Bacteroides thetaiotaomicron BT_2438 (OMP_b-brl domain-containing protein)

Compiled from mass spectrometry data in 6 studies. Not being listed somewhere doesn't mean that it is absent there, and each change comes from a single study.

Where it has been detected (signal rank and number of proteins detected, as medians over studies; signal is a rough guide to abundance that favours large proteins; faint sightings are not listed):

• cultured cells: #530 of 1900 (4 studies, 27 to 840)
• cultured cells (Bacteroides thetaiotaomicron with Agathobacter rectalis): #720 of 2000 (1 study)

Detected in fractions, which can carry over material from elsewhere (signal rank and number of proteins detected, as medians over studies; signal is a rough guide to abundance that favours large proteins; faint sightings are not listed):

• cultured cells, outer membrane vesicles: #4 of 760 (1 study)
• cultured cells, membranes: #93 of 3200 (1 study)

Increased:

• outer membrane vesicles from cultures of Bacteroides thetaiotaomicron VPI-5482 | glucose-6-phosphate dehydrogenase (BT1221) deletion vs wild type | 2.9x (n=5)
• whole cells of Bacteroides thetaiotaomicron VPI-5482 | BT1221 (G6PDH) deletion vs wild type | 5.8x (n=6)
• whole cells of Bacteroides thetaiotaomicron VPI-5482 | rokA (glucokinase) deletion vs wild type | 5.1x (n=5)
• whole cells of Bacteroides thetaiotaomicron VPI-5482 | rokA deletion in ppGpp0 background vs ppGpp0 alone | 2.1x (n=6)

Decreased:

• total membrane fraction of Bacteroides thetaiotaomicron VPI-5482 cultured anaerobically in rich medium | bamH deletion vs wild type | 2x (n=3)
• whole cells of Bacteroides thetaiotaomicron VPI-5482 | ppGpp0 in rokA deletion vs rokA deletion alone | 1.8x (n=5)